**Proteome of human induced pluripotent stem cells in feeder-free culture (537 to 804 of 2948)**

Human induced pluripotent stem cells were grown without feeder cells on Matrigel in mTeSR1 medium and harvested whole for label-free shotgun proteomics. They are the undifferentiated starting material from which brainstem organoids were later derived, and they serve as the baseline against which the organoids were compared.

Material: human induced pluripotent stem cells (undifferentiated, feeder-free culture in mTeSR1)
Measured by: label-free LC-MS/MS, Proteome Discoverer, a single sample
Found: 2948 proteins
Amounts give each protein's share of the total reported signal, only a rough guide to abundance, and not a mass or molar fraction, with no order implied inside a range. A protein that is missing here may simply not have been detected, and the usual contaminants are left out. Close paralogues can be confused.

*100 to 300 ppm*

| Gene name | Protein |
| --- | --- |
| ABCE1 | ATP-binding cassette sub-family E member 1 |
| ACAA2 | 3-ketoacyl-CoA thiolase, mitochondrial |
| ACADM | Medium-chain specific acyl-CoA dehydrogenase, mitochondrial |
| ACIN1 | Apoptotic chromatin condensation inducer in the nucleus |
| ACP1 | Low molecular weight phosphotyrosine protein phosphatase |
| ACTBL2 | Beta-actin-like protein 2 |
| ACTR2 | Actin-related protein 2 |
| ACTR3 | Actin-related protein 3 |
| ADD1 | Alpha-adducin |
| ADH5 | Alcohol dehydrogenase class-3 |
| ADSS2 | Adenylosuccinate synthetase isozyme 2 |
| AFG3L2 | Mitochondrial inner membrane m-AAA protease component AFG3L2 |
| AK2 | Adenylate kinase 2, mitochondrial |
| AKR1B1 | Aldo-keto reductase family 1 member B1 |
| ALDH1B1 | Aldehyde dehydrogenase X, mitochondrial |
| ALDH9A1 | 4-trimethylaminobutyraldehyde dehydrogenase |
| ALDOC | Fructose-bisphosphate aldolase C |
| ANXA2 | Annexin A2 |
| ANXA6 | Annexin A6 |
| AP2B1 | AP-2 complex subunit beta |
| APEH | Acylamino-acid-releasing enzyme |
| APEX1 | DNA repair nuclease/redox regulator APEX1 |
| API5 | Apoptosis inhibitor 5 |
| ARCN1 | Coatomer subunit delta |
| ARID1A | AT-rich interactive domain-containing protein 1A |
| ARID3B | AT-rich interactive domain-containing protein 3B |
| ASNS | Asparagine synthetase [glutamine-hydrolyzing] |
| ATAD3B | ATPase family AAA domain-containing protein 3B |
| ATP1B3 | Sodium/potassium-transporting ATPase subunit beta-3 |
| ATP5ME | ATP synthase F(0) complex subunit e, mitochondrial |
| ATP5MG | ATP synthase F(0) complex subunit g, mitochondrial |
| ATP5PB | ATP synthase peripheral stalk subunit b, mitochondrial |
| ATP5PF | ATP synthase peripheral stalk subunit F6, mitochondrial |
| ATP6V1A | V-type proton ATPase catalytic subunit A |
| ATP6V1B2 | V-type proton ATPase subunit B, brain isoform |
| ATXN2L | Ataxin-2-like protein |
| BANF1 | Barrier-to-autointegration factor |
| BCAT1 | Branched-chain-amino-acid aminotransferase, cytosolic |
| BCLAF1 | Bcl-2-associated transcription factor 1 |
| CAND1 | Cullin-associated NEDD8-dissociated protein 1 |
| CAP1 | Adenylyl cyclase-associated protein 1 |
| CARM1 | Histone-arginine methyltransferase CARM1 |
| CBX5 | Chromobox protein homolog 5 |
| CDC37 | Hsp90 co-chaperone Cdc37 |
| CDC5L | Cell division cycle 5-like protein |
| CDV3 | Protein CDV3 homolog |
| CELF1 | CUGBP Elav-like family member 1 |
| CLIC4 | Chloride intracellular channel protein 4 |
| CNN3 | Calponin-3 |
| COPB2 | Coatomer subunit beta' |
| CORO1C | Coronin-1C |
| COX6B1 | Cytochrome c oxidase subunit 6B1 |
| CRABP2 | Cellular retinoic acid-binding protein 2 |
| CS | Citrate synthase, mitochondrial |
| CSNK2A1 | Casein kinase II subunit alpha |
| CSRP2 | Cysteine and glycine-rich protein 2 |
| CSTF1 | Cleavage stimulation factor subunit 1 |
| CTBP1 | C-terminal-binding protein 1 |
| CTBP2 | C-terminal-binding protein 2 |
| CTTN | Src substrate cortactin |
| CYC1 | Cytochrome c1, heme protein, mitochondrial |
| CYP2S1 | Cytochrome P450 2S1 |
| DAZAP1 | DAZ-associated protein 1 |
| DDX18 | ATP-dependent RNA helicase DDX18 |
| DDX27 | Probable ATP-dependent RNA helicase DDX27 |
| DDX42 | ATP-dependent RNA helicase DDX42 |
| DDX46 | Probable ATP-dependent RNA helicase DDX46 |
| DDX6 | Probable ATP-dependent RNA helicase DDX6 |
| DEK | Protein DEK |
| DKC1 | H/ACA ribonucleoprotein complex subunit DKC1 |
| DLAT | Dihydrolipoyllysine-residue acetyltransferase component of pyruvate dehydrogenase complex, mitochondrial |
| DLD | Dihydrolipoyl dehydrogenase, mitochondrial |
| DLST | Dihydrolipoyllysine-residue succinyltransferase component of 2-oxoglutarate dehydrogenase complex, mitochondrial |
| DNMT3A | DNA (cytosine-5)-methyltransferase 3A |
| DPY30 | Protein dpy-30 homolog |
| DSG2 | Desmoglein-2 |
| DUT | Deoxyuridine 5'-triphosphate nucleotidohydrolase, mitochondrial |
| ECH1 | Delta(3,5)-Delta(2,4)-dienoyl-CoA isomerase, mitochondrial |
| EDF1 | Endothelial differentiation-related factor 1 |
| EIF3E | Eukaryotic translation initiation factor 3 subunit E |
| EIF3H | Eukaryotic translation initiation factor 3 subunit H |
| EIF3L | Eukaryotic translation initiation factor 3 subunit L |
| EIF4G2 | Eukaryotic translation initiation factor 4 gamma 2 |
| EMD | Emerin |
| ENAH | Protein enabled homolog |
| EPB41L2 | Band 4.1-like protein 2 |
| ERLIN2 | Erlin-2 |
| ESYT1 | Extended synaptotagmin-1 |
| ETF1 | Eukaryotic peptide chain release factor subunit 1 |
| ETFA | Electron transfer flavoprotein subunit alpha, mitochondrial |
| ETFB | Electron transfer flavoprotein subunit beta |
| EWSR1 | RNA-binding protein EWS |
| FABP5 | Fatty acid-binding protein 5 |
| FAM98A | Protein FAM98A |
| FARSB | Phenylalanine--tRNA ligase beta subunit |
| FDFT1 | Squalene synthase |
| FH | Fumarate hydratase, mitochondrial |
| FKBP10 | Peptidyl-prolyl cis-trans isomerase FKBP10 |
| FTSJ3 | pre-rRNA 2'-O-ribose RNA methyltransferase FTSJ3 |
| FXR1 | RNA-binding protein FXR1 |
| G3BP2 | Ras GTPase-activating protein-binding protein 2 |
| GATAD2A | Transcriptional repressor p66-alpha |
| GJA1 | Gap junction alpha-1 protein |
| GLDC | Glycine dehydrogenase (decarboxylating), mitochondrial |
| GLO1 | Lactoylglutathione lyase |
| GNB1 | Guanine nucleotide-binding protein G(I)/G(S)/G(T) subunit beta-1 |
| GNL3 | Guanine nucleotide-binding protein-like 3 |
| GOT1 | Aspartate aminotransferase, cytoplasmic |
| GRSF1 | G-rich sequence factor 1 |
| GSPT1 | Eukaryotic peptide chain release factor GTP-binding subunit ERF3A |
| GTPBP4 | GTP-binding protein 4 |
| H2AX | Histone H2AX |
| HADH | Hydroxyacyl-coenzyme A dehydrogenase, mitochondrial |
| HADHB | Trifunctional enzyme subunit beta, mitochondrial |
| HDGF | Hepatoma-derived growth factor |
| HELLS | Lymphoid-specific helicase |
| HMGB2 | High mobility group protein B2 |
| HNRNPUL1 | Heterogeneous nuclear ribonucleoprotein U-like protein 1 |
| HNRNPUL2 | Heterogeneous nuclear ribonucleoprotein U-like protein 2 |
| HUWE1 | E3 ubiquitin-protein ligase HUWE1 |
| IGF2BP2 | Insulin-like growth factor 2 mRNA-binding protein 2 |
| IPO5 | Importin-5 |
| IQGAP1 | Ras GTPase-activating-like protein IQGAP1 |
| ISYNA1 | Inositol-3-phosphate synthase 1 |
| JUP | Junction plakoglobin |
| KARS1 | Lysine--tRNA ligase |
| KDM1A | Lysine-specific histone demethylase 1A |
| KIF5B | Kinesin-1 heavy chain |
| KIF5C | Kinesin heavy chain isoform 5C |
| LAP3 | Cytosol aminopeptidase |
| LASP1 | LIM and SH3 domain protein 1 |
| LMAN1 | Protein ERGIC-53 |
| LMNA | Prelamin-A/C |
| LSM3 | U6 snRNA-associated Sm-like protein LSm3 |
| LTA4H | Leukotriene A-4 hydrolase |
| MDN1 | Midasin |
| ME2 | NAD-dependent malic enzyme, mitochondrial |
| MFGE8 | Lactadherin |
| MKI67 | Proliferation marker protein Ki-67 |
| MT-CO2 | Cytochrome c oxidase subunit 2 |
| MTHFD1L | Monofunctional C1-tetrahydrofolate synthase, mitochondrial |
| MYBBP1A | Myb-binding protein 1A |
| MYL12B | Myosin regulatory light chain 12B |
| MYO1B | Unconventional myosin-Ib |
| NACA | Nascent polypeptide-associated complex subunit alpha, muscle-specific form |
| NAT10 | RNA cytidine acetyltransferase |
| NCLN | BOS complex subunit NCLN |
| NDUFS1 | NADH-ubiquinone oxidoreductase 75 kDa subunit, mitochondrial |
| NES | Nestin |
| NUDT5 | ADP-sugar pyrophosphatase |
| NUP155 | Nuclear pore complex protein Nup155 |
| NUP93 | Nuclear pore complex protein Nup93 |
| NUTF2 | Nuclear transport factor 2 |
| OGDH | 2-oxoglutarate dehydrogenase complex component E1 |
| PABPC4 | Polyadenylate-binding protein 4 |
| PAFAH1B2 | Platelet-activating factor acetylhydrolase IB subunit alpha2 |
| PAFAH1B3 | Platelet-activating factor acetylhydrolase IB subunit alpha1 |
| PAK2 | Serine/threonine-protein kinase PAK 2 |
| PCMT1 | Protein-L-isoaspartate(D-aspartate) O-methyltransferase |
| PDCD5 | Programmed cell death protein 5 |
| PDCD6IP | Programmed cell death 6-interacting protein |
| PDHA1 | Pyruvate dehydrogenase E1 component subunit alpha, somatic form, mitochondrial |
| PES1 | Pescadillo homolog |
| PFKM | ATP-dependent 6-phosphofructokinase, muscle type |
| PFKP | ATP-dependent 6-phosphofructokinase, platelet type |
| PFN2 | Profilin-2 |
| PGAM5 | Serine/threonine-protein phosphatase PGAM5, mitochondrial |
| PNP | Purine nucleoside phosphorylase |
| PODXL | Podocalyxin |
| POLDIP3 | Polymerase delta-interacting protein 3 |
| POLR2A | DNA-directed RNA polymerase II subunit RPB1 |
| POR | NADPH--cytochrome P450 reductase |
| PPAT | Amidophosphoribosyltransferase |
| PPP1CA | Serine/threonine-protein phosphatase PP1-alpha catalytic subunit |
| PRMT1 | Protein arginine N-methyltransferase 1 |
| PRPS1 | Ribose-phosphate pyrophosphokinase 1 |
| PRRC2C | Protein PRRC2C |
| PSMA4 | Proteasome subunit alpha type-4 |
| PSMB2 | Proteasome subunit beta type-2 |
| PSMB5 | Proteasome subunit beta type-5 |
| PSMD1 | 26S proteasome non-ATPase regulatory subunit 1 |
| PSMD14 | 26S proteasome non-ATPase regulatory subunit 14 |
| PSMD3 | 26S proteasome non-ATPase regulatory subunit 3 |
| PSMD4 | 26S proteasome non-ATPase regulatory subunit 4 |
| PSMD6 | 26S proteasome non-ATPase regulatory subunit 6 |
| PSMD7 | 26S proteasome non-ATPase regulatory subunit 7 |
| PSME3 | Proteasome activator complex subunit 3 |
| PTMS | Parathymosin |
| PYCR1 | Pyrroline-5-carboxylate reductase 1, mitochondrial |
| RAB5C | Ras-related protein Rab-5C |
| RAC1 | Ras-related C3 botulinum toxin substrate 1 |
| RBM12 | RNA-binding protein 12 |
| RBM3 | RNA-binding protein 3 |
| RBM39 | RNA-binding protein 39 |
| RBPMS | RNA-binding protein with multiple splicing |
| RBPMS2 | RNA-binding protein with multiple splicing 2 |
| RCC1 | Regulator of chromosome condensation |
| RHOA | Transforming protein RhoA |
| RNPS1 | RNA-binding protein with serine-rich domain 1 |
| RPA1 | Replication protein A 70 kDa DNA-binding subunit |
| RRM1 | Ribonucleoside-diphosphate reductase large subunit |
| RTN4 | Reticulon-4 |
| SALL4 | Sal-like protein 4 |
| SCP2 | Sterol carrier protein 2 |
| SEC31A | Protein transport protein Sec31A |
| SEPTIN11 | Septin-11 |
| SEPTIN7 | Septin-7 |
| SERBP1 | SERPINE1 mRNA-binding protein 1 |
| SF1 | Splicing factor 1 |
| SF3A2 | Splicing factor 3A subunit 2 |
| SFXN1 | Sideroflexin-1 |
| SLC16A1 | Monocarboxylate transporter 1 |
| SLC1A5 | Neutral amino acid transporter B(0) |
| SLC25A13 | Electrogenic aspartate/glutamate antiporter SLC25A13, mitochondrial |
| SLC25A6 | ADP/ATP translocase 3 |
| SLC2A1 | Solute carrier family 2, facilitated glucose transporter member 1 |
| SLTM | SAFB-like transcription modulator |
| SMARCA4 | SWI/SNF-related matrix-associated actin-dependent regulator of chromatin subfamily A member 4 |
| SMC1A | Structural maintenance of chromosomes protein 1A |
| SMC3 | Structural maintenance of chromosomes protein 3 |
| SMU1 | WD40 repeat-containing protein SMU1 |
| SNRNP40 | U5 small nuclear ribonucleoprotein 40 kDa protein |
| SON | Protein SON |
| SRSF10 | Serine/arginine-rich splicing factor 10 |
| SSRP1 | FACT complex subunit SSRP1 |
| STOML2 | Stomatin-like protein 2, mitochondrial |
| SUB1 | Activated RNA polymerase II transcriptional coactivator p15 |
| SUGT1 | Protein SGT1 homolog |
| TAF15 | TATA-binding protein-associated factor 2N |
| TCEA1 | Transcription elongation factor A protein 1 |
| TCERG1 | Transcription elongation regulator 1 |
| TFRC | Transferrin receptor protein 1 |
| THY1 | Thy-1 membrane glycoprotein |
| TIA1 | Cytotoxic granule associated RNA binding protein TIA1 |
| TJP1 | Tight junction protein 1 |
| TJP2 | Tight junction protein 2 |
| TMED9 | Transmembrane emp24 domain-containing protein 9 |
| TMOD3 | Tropomodulin-3 |
| TNPO1 | Transportin-1 |
| TOMM70 | Mitochondrial import receptor subunit TOM70 |
| TPM1 | Tropomyosin alpha-1 chain |
| TPP2 | Tripeptidyl-peptidase 2 |
| TPT1 | Translationally-controlled tumor protein |
| TPX2 | Targeting protein for Xklp2 |
| TUBA1C | Tubulin alpha-1C chain |
| TUBA4A | Tubulin alpha-4A chain |
| TXNDC12 | Thioredoxin domain-containing protein 12 |
| TXNL1 | Thioredoxin-like protein 1 |
| TXNRD1 | Thioredoxin reductase 1, cytoplasmic |
| U2AF2 | Splicing factor U2AF 65 kDa subunit |
| UBA2 | SUMO-activating enzyme subunit 2 |
| UBAP2L | Ubiquitin-associated protein 2-like |
| UBE2I | SUMO-conjugating enzyme UBC9 |
| UBE2N | Ubiquitin-conjugating enzyme E2 N |
| UBTF | Nucleolar transcription factor 1 |
| UGDH | UDP-glucose 6-dehydrogenase |
| UGGT1 | UDP-glucose:glycoprotein glucosyltransferase 1 |
| USO1 | General vesicular transport factor p115 |
| USP14 | Ubiquitin carboxyl-terminal hydrolase 14 |
| USP5 | Ubiquitin carboxyl-terminal hydrolase 5 |
| VASP | Vasodilator-stimulated phosphoprotein |
| WARS1 | Tryptophan--tRNA ligase, cytoplasmic |
| XPO1 | Exportin-1 |
| YARS1 | Tyrosine--tRNA ligase, cytoplasmic |
| YWHAB | 14-3-3 protein beta/alpha |
| YWHAH | 14-3-3 protein eta |
| ZNF326 | DBIRD complex subunit ZNF326 |
| ZYX | Zyxin |